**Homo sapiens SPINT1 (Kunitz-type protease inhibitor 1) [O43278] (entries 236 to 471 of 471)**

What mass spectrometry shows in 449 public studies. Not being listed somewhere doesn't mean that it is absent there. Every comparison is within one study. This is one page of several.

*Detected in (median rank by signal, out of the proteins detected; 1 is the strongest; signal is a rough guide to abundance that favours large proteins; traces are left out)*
* KBM-7 cells | rank 4400 of 7500 (1 study)
* kidney tubular epithelial cells | rank 4900 of 9200 (1 study)
* HMC3 cells | rank 4600 of 8100 (2 studies, 3500 to 5700)
* patient-derived tumoroids | rank 4200 of 6600 (1 study)
* kidney tubulointerstitium | rank 4300 of 6800 (1 study)
* kidney cortex | rank 4100 of 6200 (1 study)
* OV231 cells | rank 4600 of 7200 (1 study)
* MFM223 and MDA-MB-231 cells | rank 4500 of 6900 (1 study)
* PC-3 cells | rank 4500 of 6600 (4 studies, 1500 to 5400)
* iPSC-derived microglia | rank 4500 of 6500 (1 study)
* SK-MEL-28 cells | rank 6700 of 11000 (1 study)
* 1321N1 cells | rank 7400 of 11000 (1 study)

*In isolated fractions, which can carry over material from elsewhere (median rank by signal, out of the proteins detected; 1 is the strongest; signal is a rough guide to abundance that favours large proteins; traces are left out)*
* kidney organoids, cell surface | rank 11 of 350 (1 study)
* colorectal cancer organoids, culture medium | rank 40 of 3700 (1 study)
* HaCaT cells, cell surface | rank 23 of 1100 (1 study)
* COLO 205 cells, culture medium | rank 34 of 2200 (1 study)
* N/TERT keratinocytes, cell surface | rank 59 of 2800 (1 study)
* HT-29 cells, culture medium | rank 52 of 2200 (1 study)
* LS1034 cells, culture medium | rank 88 of 5700 (1 study)
* pancreatic cancer cell lines, cell surface | rank 99 of 3600 (1 study)
* MDA-MB-468 cells, culture medium | rank 83 of 2400 (1 study)
* RKO cells, culture medium | rank 100 of 2200 (1 study)
* HBEC34-KT cells, culture medium | rank 81 of 1400 (1 study)
* HaCaT cells, culture medium | rank 73 of 1100 (3 studies, 42 to 87)
* HCC4018 cells, culture medium | rank 86 of 1500 (1 study)
* HCC4011 cells, culture medium | rank 69 of 850 (1 study)
* SW480 cells, culture medium | rank 130 of 2200 (1 study)
* nasal epithelial cells, mucus | rank 180 of 4000 (1 study)
* H1975 cells, culture medium | rank 71 of 640 (1 study)
* AsPC-1 cells, culture medium | rank 100 of 1300 (1 study)
* 1411H cells, culture medium | rank 93 of 990 (1 study)
* HF-TERT fibroblasts, cell surface (Homo sapiens with human cytomegalovirus) | rank 120 of 1700 (1 study)
* HCC4006 cells, culture medium | rank 95 of 850 (1 study)
* HT-29 cells, extracellular vesicles | rank 160 of 2300 (1 study)
* Caco-2 cells, extracellular vesicles | rank 140 of 1700 (1 study)
* KM12L4a cells, culture medium | rank 180 of 2700 (1 study)
* bronchial epithelial cells, mucus | rank 220 of 4000 (1 study)
* A431 cells, culture medium | rank 130 of 1100 (1 study)
* H3255 cells, culture medium | rank 110 of 840 (1 study)
* seminal plasma, extracellular vesicles | rank 200 of 2200 (1 study)
* HNSCC cell lines, culture medium | rank 230 of 3000 (1 study)
* Caco-2 cells, culture medium | rank 200 of 2200 (1 study)
* DiFi cells, supermeres | rank 150 of 1100 (2 studies, 100 to 200)
* REH cells, cell surface | rank 220 of 2300 (1 study)
* BJAB cells, cell surface | rank 140 of 940 (1 study)
* MM.1S cells, cell surface | rank 250 of 2900 (1 study)
* COLO 205 cells, extracellular vesicles | rank 230 of 2100 (1 study)
* MCF10A cells, extracellular vesicles | rank 230 of 2100 (1 study)
* HCT116 cells, culture medium | rank 260 of 2400 (2 studies, 200 to 330)
* pancreatic cancer cell lines, culture medium | rank 290 of 2900 (2 studies, 83 to 500)
* THP-1 macrophages, culture medium | rank 190 of 1200 (1 study)
* pancreatic ductal adenocarcinoma cells, secretome | rank 310 of 3100 (1 study)
* JEG-3 cells, extracellular vesicles | rank 230 of 1600 (1 study)
* breast cancer cell lines, culture medium | rank 220 of 1500 (1 study)
* keratinocytes, culture medium | rank 220 of 1400 (2 studies, 140 to 300)
* TOM-1 cells, cell surface | rank 290 of 2300 (1 study)
* H2228 cells, culture medium | rank 230 of 1300 (1 study)
* N/TERT keratinocytes, culture medium | rank 180 of 740 (1 study)
* JEG-3 cells, extracellular vesicles (Homo sapiens with Zika virus) | rank 270 of 1600 (1 study)
* NCI-H2081 cells, culture medium | rank 260 of 1400 (1 study)
* colorectal cancer cell lines, culture medium | rank 450 of 4100 (1 study)
* HPDE cells, culture medium | rank 310 of 2000 (1 study)
* amniotic fluid, depleted of abundant proteins (Homo sapiens with Human cytomegalovirus) | rank 240 of 960 (1 study)
* BEL-1 cells, cell surface | rank 390 of 2300 (1 study)
* pancreatic cancer stem cells, culture medium | rank 310 of 1400 (1 study)
* MCF-7 cells, extracellular vesicles | rank 380 of 2000 (1 study)
* LoVo cells, culture medium | rank 410 of 2100 (1 study)
* MDA-MB-231 cells, culture medium | rank 470 of 2700 (1 study)
* RS4;11 cells, cell surface | rank 460 of 2600 (1 study)
* bronchoalveolar lavage fluid, depleted of abundant proteins | rank 320 of 1200 (2 studies, 180 to 460)
* induced pluripotent stem cells, culture medium | rank 380 of 1600 (1 study)
* Caco-2 cells, membranes | rank 500 of 2600 (1 study)
* EBV B lymphoblastoid cells, cell surface | rank 510 of 2700 (1 study)
* amniotic fluid, extracellular vesicles | rank 660 of 4100 (2 studies, 340 to 970)
* plasma cells, cell surface | rank 620 of 3500 (1 study)
* HCT116 cells, membranes | rank 640 of 3800 (1 study)
* cancer-associated fibroblasts, culture medium | rank 670 of 4100 (1 study)
* SK-BR-3 cells, membranes | rank 540 of 2500 (1 study)
* KOPN-8 cells, cell surface | rank 540 of 2100 (1 study)
* NCI-H358 cells in decellularized lung scaffold, extracellular matrix extract (Homo sapiens with Rattus norvegicus) | rank 630 of 3000 (1 study)
* NCI-H358 tumoroids, extracellular matrix extract | rank 580 of 2500 (1 study)
* PNT2 cells, membranes | rank 700 of 3000 (1 study)
* lung cancer cell lines, culture medium | rank 900 of 4100 (1 study)
* BV-173 cells, cell surface | rank 730 of 2500 (1 study)
* induced pluripotent stem cells, mitochondria-enriched membranes | rank 840 of 3300 (1 study)

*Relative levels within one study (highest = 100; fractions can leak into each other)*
* prostate cancer cell lines 100, upper aerodigestive tract cancer cell lines 78, esophagus cancer cell lines 72, endometrium cancer cell lines 71, down to soft tissue cancer cell lines 6
* SK-BR-3 cells 100, HCC70 cells 76, HCC1954 cells 67, HCC1937 cells 52, down to BT-549 cells 23
* T47D cells 100, SUM149PT cells 68, HCC1419 cells 48, BT-20 cells 46, down to CAL-51 cells 20
* SUM185PE cells 100, HCC1599 cells 74, HCC1937 cells 55, MDA-MB-453 cells 51, down to BT-549 cells 24
* induced pluripotent stem cells 100, embryoid bodies 20, foreskin fibroblasts 11
* HT-29 cells 100, induced pluripotent stem cells 35, RKO cells 25
* embryonic stem cells 100, embryoid bodies 56, foreskin fibroblasts 47
* embryoid bodies 100, embryonic stem cells 67, foreskin fibroblasts 35
* REH cells cell surface 100, TOM-1 cells cell surface 83, BEL-1 cells cell surface 33, EBV B lymphoblastoid cells cell surface 31, down to BV-173 cells cell surface 14
* T47D cells 100, HCC1937 cells 43, MDA-MB-415 cells 9, MCF7 cells 5, down to BT-20 cells 4
* SKM-1 cells 100, RS4;11 cells 22, OCI-AML5 cells 17, U-937 cells 15, down to SIG-M5 cells 8
* P30-OHKUBO cells 100, MHH-CALL-2 cells 78, Kasumi-9 cells 68, NALL-1 cells 52, down to ALL-SIL cells 9
* SU.86.86 cells 100, TT cells 92, COR-L24 cells 24, KYSE-270 cells 24
* induced pluripotent stem cells 100
* CAL-33 cells 100, Jurkat cells 14
* HCT116 cells 100, HEK293T cells 10, RPE1 cells 5, U2OS cells 5
* HuH-6 cells 100, Hep3B cells 56, SNU-182 cells 17, Huh7 cells 6, down to HepG2 cells 1
* HPAC cells 100, Panc 10.05 cells 77, AsPC-1 cells 49, SW1990 cells 36
* LNCaP cells 100, Jurkat cells 12, MCF7 cells 7, U2OS cells 5, down to HEK293 cells 1
* Huh-6 cells 100, Hep3B cells 56, SNU-182 cells 17, Huh7 cells 6, down to PH5CM-LTb1 cells 1
* NCI-H1437 cells culture medium 100, NCI-H1975 cells culture medium 24, NCI-H23 cells culture medium 1
* CaOV3 cells 100, NIH:OVCAR-3 cells 95, IGROV1 cells 22

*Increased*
* human 22Rv1 prostate cancer cells | long-term zinc treatment vs untreated | 4× (n=3)
* human A431 epidermoid carcinoma cells | gefitinib (48 h) vs untreated, both with control siRNA | 1.4× (n=3)
* primary human brain astrocytes cultured from healthy cortical tissue | SARS-CoV-2 infection vs mock | 1.6× (n=3)
* primary human brain astrocytes cultured from healthy cortical tissue | HIV-1 and SARS-CoV-2 co-infection vs mock | 2.1× (n=3)
* primary B cells isolated from human peripheral blood and cultured | EBV infection (2 days) vs uninfected | 1.5× (n=3)
* primary B cells isolated from human peripheral blood and cultured | EBV infection (4 days) vs uninfected | 5.2× (n=3)
* primary B cells isolated from human peripheral blood and cultured | EBV infection (7 days) vs uninfected | 5.4× (n=3)
* primary B cells isolated from human peripheral blood and cultured | EBV infection (14 days) vs uninfected | 3.9× (n=3)
* primary B cells isolated from human peripheral blood and cultured | EBV infection (28 days) vs uninfected | 3.5× (n=3)
* surgically resected breast tissue from patients with triple-negative breast cancer | triple-negative breast tumor vs matched adjacent non-tumor tissue | 1.6× (n=9)
* human Caco-2 cells | TNFa-mix vs untreated | 1.6× (n=6)
* differentiated epithelial cells of human colon organoids grown in vitro vs stem cells of human colon organoids grown in vitro | differentiated cells vs stem cells | 2.2× (n=3)
* embryoid bodies differentiated from human HS980 embryonic stem cells vs human HS980 embryonic stem cells | embryoid body differentiation vs undifferentiated stem cells | 1.5× (n=3)
* normal human epidermal keratinocytes cultured from neonatal foreskin | Q-VD-OPh vs DMSO vehicle | 1.8× (n=3)
* esophageal biopsies from humans | Barrett's esophagus vs normal esophagus | 3.1× (n=5)
* laser-microdissected epithelial cells from human fallopian tube lesions and high-grade serous carcinoma | invasive carcinoma vs FOXJ1-negative epithelium | 1.5× (n=6)
* patient-derived GNS166 glioma stem cells cultured as adherent neural stem cell cultures | 5 µM FRB44 vs untreated | 1.5× (n=4)
* culture medium of human HaCaT keratinocytes | V8 protease (24 h) vs vehicle control | 1.6× (n=5)
* human Hap1 cells | chloroquine vs untreated | 2.6× (n=2)
* human Hap1 cells | chloroquine vs untreated, both DDI2 knockout | 1.8× (n=2)
* human HEK293 Flp-In T-REx cells with tetracycline-induced KRAS-APEX2 fusion | KRAS G13D vs wild-type KRAS expression | 1.9× (n=3)
* human HEK293 cells | COX6B1 knockout vs wild type | 1.5× (n=3)
* human HEK293 cells | ATP5F1B knockout vs wild type | 3.2× (n=3)
* human induced pluripotent stem cells undergoing hepatogenic differentiation | day 20 of HC3X differentiation vs day 0 undifferentiated | 1.6× (n=4)
* human HT-29 colorectal adenocarcinoma cells | 25 µM mitragynine (24 h) vs DMSO vehicle | 2.2× (n=5)
* human HT-29 colorectal adenocarcinoma cells | 50 µM mitragynine (24 h) vs DMSO vehicle | 3.6× (n=5)
* human Huh7 hepatoma cells | 10 mM FAC vs untreated | 2.3× (n=4)
* human Huh7 hepatoma cells | 10 mM FAC with copper vs untreated | 2.5× (n=4)
* induced hepatocytes differentiated from human iPSCs in culture vs human induced pluripotent stem cells | induced hepatocytes vs iPSCs, both control | 1.9× (n=5)
* human induced pluripotent stem cells 201B7 vs human dermal fibroblasts HDF1388 in culture | iPSC 201B7 vs parental dermal fibroblasts | quantified only in iPSC (n=3)
* macrophages differentiated from human induced pluripotent stem cells | IL-4 (48 h) vs untreated | 1.6× (n=3)
* human Ff-I01 iPSCs differentiated into hepatocyte-like cells in 2D culture | day 4 of differentiation vs day 0 iPSCs | 1.7× (n=2)
* human Ff-I01 iPSCs differentiated into hepatocyte-like cells in 2D culture | day 7 of differentiation vs day 0 iPSCs | 3.4× (n=3)
* human Ff-I01 iPSCs differentiated into hepatocyte-like cells in 2D culture | day 9 of differentiation vs day 0 iPSCs | 3.9× (n=3)
* human Ff-I01 iPSCs differentiated into hepatocyte-like cells in 2D culture | day 11 of differentiation vs day 0 iPSCs | 7.4× (n=3); this study has 3 more such comparisons
* human jejunal enteroids derived from adult stem cells | basal-out suspension culture vs Matrigel culture, both in differentiation medium for 6 days | 2.1× (n=4)
* human LNCaP cells grown in charcoal-stripped serum medium | 10 nM R1881 vs ethanol vehicle | 2.3× (n=3)
* human MCF-7 breast cancer cells FACS-sorted from 3D spheroids | co-culture with neural progenitor cells vs spheroids alone | 2.7× (n=4)
* human MCF7 breast cancer cells | STARD7 shRNA knockdown vs control shRNA | 1.6× (n=3)
* surface proteins of human monocyte-derived macrophages differentiated in culture from CD14+ blood monocytes | interleukin-4 (M2a polarisation) vs M-CSF-only control | 2.2× (n=2)
* in vitro polarized macrophages derived from blood monocytes of healthy donors | M1 polarization (LPS + IFN-gamma) vs M2 polarization (IL-4 + IL-13) | 4.7× (n=3)
* human OCI-Ly18 diffuse large B cell lymphoma cells | EZH2 inhibitor vs DMSO | 1.5× (n=4)
* human OCI-Ly8 diffuse large B cell lymphoma cells | DOT1L inhibitor plus EZH2 inhibitor vs DMSO | 2.5× (n=4)
* human PANC-1 pancreatic cancer cells | RMC-7977 (168 h) vs DMSO | 7.5× (n=3)
* human SU-DHL-6 diffuse large B cell lymphoma cells | EZH2 inhibitor vs DMSO | 1.5× (n=4)
* human SW1222 colorectal cancer cells | acidic pH 6.4 vs pH 7.4, both in hypoxia | 1.7× (n=3)
* PMA-differentiated human THP-1 macrophages vs human THP-1 cells | PMA-differentiated M0 macrophages vs undifferentiated THP-1 monocytes | 2.5× (n=3)
* human naive pluripotent stem cells differentiated in 2D culture toward trophectoderm | 2% DMSO vs N2B27 medium without DMSO | 1.6×
* urine of human adults | Crohn's disease vs healthy controls | 1.6× (n=50)
* human VCaP prostate cancer cells after 2 days in hormone-deprived medium | 1 nM R1881 for 28 h vs DMSO | 1.6× (n=3)
* human VL-17A cells (HepG2 derivative overexpressing alcohol dehydrogenase and CYP2E1) | 100 mM ethanol for 48 h vs untreated | 1.7× (n=5)

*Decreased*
* human 22Rv1 prostate cancer cells vs human RWPE-1 benign prostate epithelial cells | 22Rv1 prostate cancer cells vs benign RWPE-1 cells, both in MEM | 4.1× (n=3)
* albumin-depleted amniotic fluid from pregnant women | about 31-33 weeks vs about 20 weeks of gestation | 1.4× (n=7)
* ascending colon biopsies from pediatric patients | ulcerative colitis affected area vs control | 2.4× (n=30)
* colon mucosa from surgical resections of humans | inflamed Crohn's disease vs non-IBD control | 1.7× (n=8)
* 10-week cortical organoids differentiated from human induced pluripotent stem cells vs human induced pluripotent stem cells (UCLiOO017-A-1 line) | cortical organoids (IDMA medium) vs undifferentiated iPSCs | quantified only in iPSC (n=3)
* human DU145 prostate cancer cells | menadione vs untreated | 1.8× (n=4)
* embryoid bodies differentiated from human hi12 iPSCs vs human hi12 induced pluripotent stem cells | embryoid bodies vs iPSCs | 4.9× (n=3)
* embryoid bodies differentiated from human H9 embryonic stem cells vs human H9 embryonic stem cells | embryoid body differentiation vs undifferentiated stem cells | 1.8× (n=3)
* esophageal biopsies from people | active eosinophilic esophagitis vs controls without active disease | 1.6× (n=15)
* human HCC827 lung adenocarcinoma cells | gefitinib-resistant HCC827/GR vs parental HCC827 | 3× (n=3)
* human HCT116 colorectal cancer cells | BRG1 knockout after 8 months vs early time point | 1.5× (n=2)
* human HEK293 cells | BI03058451 (1 µM, 24 h) vs DMSO | 2× (n=3)
* human HEK293 cells | cycloheximide (100 µg/ml, 24 h) vs DMSO | 1.8× (n=3)
* human HEK293 cells | CC-885 (1 µM, 24 h) vs DMSO | 2× (n=3)
* hepatic progenitor cells (day 9 of differentiation) derived from human embryonic stem cells | HNF4A DNA-binding domain deletion vs wild type, at day 9 | 2.1× (n=4)
* immature hepatocytes (day 16 of differentiation) derived from human embryonic stem cells | HNF4A DNA-binding domain deletion vs wild type, at day 16 | 3.3× (n=4)
* cell surface of human HF-TERT fibroblasts infected with HCMV for 72 h | HCMV lacking UL148 and UL148D vs wild-type HCMV | 2.1× (n=2)
* human HMC3 microglial cells | narciclasine (24 h) vs DMSO | 2.7× (n=3)
* human HMC3 microglial cells | Torin2 (24 h) vs DMSO | 2.6× (n=3)
* human Huh7 hepatoma cells | MERS-CoV infection (24 h) vs mock | 2.2× (n=3)
* human hiPSC-derived Ngn2-induced neurons vs human hiPSCs | Ngn2-induced neurons (18 days) vs hiPSCs | 35× (n=2)
* H9 human embryonic stem cells differentiating into induced neurons by NGN2 induction | day 2 vs day 0 of neuronal differentiation | 4.1× (n=2)
* H9 human embryonic stem cells differentiating into induced neurons by NGN2 induction | day 4 vs day 0 of neuronal differentiation | 20× (n=2)
* H9 human embryonic stem cells differentiating into induced neurons by NGN2 induction | day 6 vs day 0 of neuronal differentiation | 28× (n=2)
* H9 human embryonic stem cells differentiating into induced neurons by NGN2 induction | day 8 vs day 0 of neuronal differentiation | 21× (n=2); this study has 2 more such comparisons
* human iPSC-derived cells carrying doxycycline-inducible NGN2, cultured feeder-free | day 7 of neuronal induction vs undifferentiated iPSCs | quantified only in iPSC (n=3)
* human iPSC-derived cells carrying doxycycline-inducible NGN2, cultured feeder-free | day 14 of neuronal induction vs undifferentiated iPSCs | quantified only in iPSC (n=3)
* intestinal biopsies (ileum or colon) from newly diagnosed, treatment-naive patients and healthy controls | Crohn's disease vs healthy control | 1.8× (n=67)
* human iPSC-derived endothelial cells vs human induced pluripotent stem cells | iPSC-derived endothelial cells (day 21) vs undifferentiated iPSCs | quantified only in iPSC (n=3)
* human induced pluripotent stem cells differentiated into keratinocytes in culture | passage 0 vs day 17 of differentiation | 2.4× (n=5)
* macrophages differentiated from human induced pluripotent stem cells | IFNγ plus LPS vs IL-4 (48 h) | quantified only in M2 IL-4 (n=3)
* human KOLF2.1J iPSCs differentiated into neurons in culture | day 3 of neuronal differentiation vs undifferentiated iPSCs | 22× (n=5)
* human KOLF2.1J iPSCs differentiated into neurons in culture | day 10 of neuronal differentiation vs undifferentiated iPSCs | quantified only in day 0 (n=5)
* human KOLF2.1J iPSCs differentiated into neurons in culture | day 14 of neuronal differentiation vs undifferentiated iPSCs | quantified only in day 0 (n=5)
* human KOLF2.1J iPSCs differentiated into neurons in culture | day 28 of neuronal differentiation vs undifferentiated iPSCs | quantified only in day 0 (n=5)
* human NGN3-inducible iPSC-derived neurons (NGN3m line) differentiated in culture | day 3 vs day 0 of doxycycline-induced NGN3 differentiation | quantified only in Day 0 (n=3)
* human NGN3-inducible iPSC-derived neurons (NGN3m line) differentiated in culture | day 5 vs day 0 of doxycycline-induced NGN3 differentiation | quantified only in Day 0 (n=3)
* human JMSU1 bladder cancer cells | erdafitinib-resistant vs parental | 2× (n=3)
* fresh-frozen tumour tissue from patients with liver or bile duct cancers | hepatocellular carcinoma vs intrahepatic cholangiocarcinoma on normal liver | 16× (n=6)
* human LNCaP prostate cancer cells vs human RWPE-1 benign prostate epithelial cells | LNCaP prostate cancer cells vs benign RWPE-1 cells, both in MEM | 2.9× (n=3)
* human MDA-MB-231 breast cancer cells | WEHI-092 (10 µM, 24 h) vs DMSO | 1.6× (n=5)
* human MDA-MB-231 breast cancer cells | WEHI-092 (24 h) vs DMSO | 1.6× (n=5)
* human NCI-H1944 lung adenocarcinoma cells | IFN-γ (24 h) vs no IFN-γ, both with negative control siRNA | 1.5× (n=3)
* human NCI-H1944 lung adenocarcinoma cells | IFN-γ (48 h) vs no IFN-γ, both with negative control siRNA | 1.5× (n=3)
* human NCI-H1944 lung adenocarcinoma cells | IFN-γ (24 h) vs no IFN-γ, both with PTP4A1 siRNA | 1.6× (n=3)
* 3D neural stem cell spheroids derived from human SBAD2 iPSCs by neural induction vs human SBAD2 induced pluripotent stem cells | day 21 neural stem cells vs day 0 iPSCs | quantified only in hiPSC D0 (n=5)
* human PC3 prostate cancer cells vs human RWPE-1 benign prostate epithelial cells | PC3 prostate cancer cells vs benign RWPE-1 cells, both in MEM | 4.5× (n=3)
* human RWPE-1 benign prostate epithelial cells | KSFM vs MEM culture medium in RWPE-1 cells | 2.5× (n=3)
* human pluripotent stem cells differentiating into cerebral organoids | 1 day vs 0 min of differentiation | 1.3× (n=4)
* human pluripotent stem cells differentiating into cerebral organoids | 4 days vs 0 min of differentiation | 1.6× (n=4)
* human pluripotent stem cells differentiating into cerebral organoids | 8 days vs 0 min of differentiation | 1.8× (n=4)
* PMA-differentiated human THP-1 macrophages | MVA infection (4 h) vs mock-infected (4 h) | 3× (n=2)
* PMA-differentiated human THP-1 macrophages | MVA infection (12 h) vs mock-infected (12 h) | 11× (n=2)
* PMA-differentiated human THP-1 macrophages | MVA infection with cytosine arabinoside (12 h) vs mock-infected (12 h) | 13× (n=2)
* PMA-differentiated human THP-1 macrophages | heat-inactivated MVA (12 h) vs mock-infected (12 h) | 3.3× (n=2)
* urine of adult people | CKD stage 3 vs healthy controls | 3.3× (n=6)
* urine of adult people | CKD stage 5 vs healthy controls | 8.1× (n=6)
* urine of adult people | CKD stage 5 vs CKD stage 1 | 5.5× (n=9)

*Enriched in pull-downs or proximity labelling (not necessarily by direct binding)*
* avidin pull-downs from cultured human epithelial cells surface-labelled on ice | furan-biotin BF with NBS oxidation vs DMSO only | quantified only in BF + NBS (n=3)
* cell surface of human 293T cells | biotinylated glycoproteins vs non-biotinylated background, parental cells | 50× (n=4)
* anti-GFP pull-downs from human MCF-7 cells overexpressing GFP-tagged proteins vs anti-GFP pull-downs from human MCF-7 cells overexpressing GFP | GFP-TSPN6 pull-down vs GFP alone | quantified only in GFP-TSPN6 (n=4)
* anti-galectin-9 immunoprecipitates from human monocyte-derived dendritic cells vs anti-IgG isotype control immunoprecipitates from human monocyte-derived dendritic cells | galectin-9 IP vs isotype IgG IP | quantified only in Gal9 IP (n=3)
* human SK-BR-3 cells labelled with trastuzumab-PEG12-deazaflavin conjugate and diazirine-biotin vs human SK-BR-3 cells labelled with IgG-PEG12-deazaflavin conjugate and diazirine-biotin | trastuzumab-PEG12-deazaflavin vs IgG-PEG12-deazaflavin control | 2.2× (n=3)

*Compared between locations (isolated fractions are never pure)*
* Homo sapiens | cultured fibroblasts vs cultured keratinocytes | quantified only in keratinocytes (n=5)
* conditioned medium of human DiFi colorectal cancer cells | supermeres vs extracellular vesicle pellet, 2D culture | 3.1× higher (n=3)
* conditioned medium of human DiFi colorectal cancer cells grown in a 3D hollow-fiber bioreactor | non-vesicular fraction vs small EVs | quantified only in Small EVs (n=4)
* laser-microdissected epithelial cells from human fallopian tube lesions and high-grade serous carcinoma | FOXJ1-positive vs FOXJ1-negative epithelium | 1.6× lower (n=25)
* Homo sapiens | fibroblasts vs iPSCs | 9.2× lower (n=3)
* Homo sapiens | foreskin fibroblasts vs H9 embryonic stem cells | 2.1× lower (n=3)
* Homo sapiens | foreskin fibroblasts vs HS980 embryonic stem cells | 1.9× lower (n=3)
* Homo sapiens | HCT116 vs HCT15 cells, both with BSA vehicle | 2.4× lower (n=6)
* Homo sapiens | HT-29 cells vs iPSCs | 2.8× higher (n=3)
* Homo sapiens | HUVECs vs iPSCs | quantified only in iPSC (n=3)
* Homo sapiens | hiPS cells vs HEK293 cells, both carrying inducible KRAB-dCas9 | quantified only in inducible CRISPRi hiPSC (n=3)
* Homo sapiens | KURAMOCHI vs NIHOVCAR3 cells | quantified only in NIHOVCAR3 (n=6)
* Homo sapiens | KURAMOCHI vs CAOV3 cells | quantified only in CAOV3 (n=6)
* Homo sapiens | PC3 vs 22RV1 cells, both vehicle controls in full medium | 8.7× lower (n=2)
* Homo sapiens | RKO cells vs iPSCs | 1.4× lower (n=3)